## Keratin, type II cytoskeletal 80 (KRT80), Homo sapiens

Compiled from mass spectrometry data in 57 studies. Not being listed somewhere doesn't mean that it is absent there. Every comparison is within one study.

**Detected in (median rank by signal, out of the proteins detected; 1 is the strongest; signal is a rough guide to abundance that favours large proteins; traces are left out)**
stratum corneum; no. 31 of 3500 (1 study)
medulla oblongata; no. 73 of 2900 (1 study)
fingerprint skin; no. 26 of 57 (1 study)
hair shaft; no. 85 of 440 (3 studies, 19 to 120)
skin epidermis; no. 70 of 240 (1 study)
organotypic epidermis; no. 410 of 6700 (1 study)
epidermis; no. 220 of 1400 (6 studies, 37 to 1200)
occipital cortex; no. 470 of 3800 (1 study)
temporal lobe; no. 500 of 3800 (1 study)
skin; no. 450 of 2900 (7 studies, 73 to 1100)
sputum; no. 410 of 1900 (2 studies, 380 to 450)
skin dermal-epidermal junction; no. 290 of 920 (1 study)
epidermis of skin equivalent; no. 580 of 3700 (1 study)
parietal cortex; no. 620 of 3700 (1 study)
saliva (microbial community with Homo sapiens); no. 390 of 1100 (1 study)
sweat; no. 350 of 920 (2 studies, 340 to 360)
skin organoid epidermis; no. 1100 of 7100 (1 study)
epidermal keratinocytes; no. 750 of 3400 (2 studies, 63 to 1400)
saliva; no. 370 of 710 (2 studies, 150 to 590)
head and neck squamous cell carcinoma tumor; no. 1400 of 9200 (1 study)
esophageal epithelium; no. 770 of 2500 (1 study)
gingival crevicular fluid (Homo sapiens with microbial community); no. 890 of 2500 (1 study)
HaCaT cells; no. 1400 of 6200 (4 studies, 520 to 2200)
melanoma; no. 1500 of 6100 (2 studies, 1400 to 1600)
gingiva; no. 850 of 1400 (1 study)
esophagus; no. 1200 of 2800 (6 studies, 380 to 2200)
keratinocytes; no. 1700 of 4000 (2 studies, 1500 to 1900)
oral squamous cell carcinoma; no. 2800 of 4600 (1 study)
A549 cells; no. 3900 of 8900 (2 studies, 3500 to 4400)
N/TERT-1 keratinocytes; no. 3500 of 6900 (1 study)
tonsil; no. 3400 of 5000 (1 study)
municipal wastewater influent (microbial community with Homo sapiens); no. 4800 of 9000 (1 study)

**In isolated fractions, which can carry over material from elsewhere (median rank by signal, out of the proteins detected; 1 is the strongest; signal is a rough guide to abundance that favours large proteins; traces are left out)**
skin, amyloid fibril extract; no. 150 of 1900 (1 study)
skin, soluble ECM extract; no. 91 of 700 (1 study)
salivary pellicle, 3-min pellicle; no. 78 of 350 (1 study)

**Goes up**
toxic epidermal necrolysis vs healthy skin — pan-cytokeratin-positive keratinocytes laser-microdissected from FFPE skin biopsies of people — 2.3-fold (n=5)
day 17 of differentiation vs day 0 — human induced pluripotent stem cells differentiated into keratinocytes in culture — 4.2-fold (n=5)
abrocitinib 4 weeks vs before treatment, lesional skin — skin tape strips from adults with moderate-to-severe atopic dermatitis, abrocitinib arm — 2.2-fold (n=11)

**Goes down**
passage 0 vs day 17 of differentiation — human induced pluripotent stem cells differentiated into keratinocytes in culture — 4.9-fold (n=5)

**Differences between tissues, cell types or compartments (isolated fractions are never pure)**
cultured fibroblasts vs cultured keratinocytes — Homo sapiens — quantified only in keratinocytes (n=5)

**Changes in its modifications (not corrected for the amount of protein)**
T28 phosphorylation (Q6KB66): 10% serum (10 min) vs untreated — human HaCaT cells — 2.9-fold lower (n=4)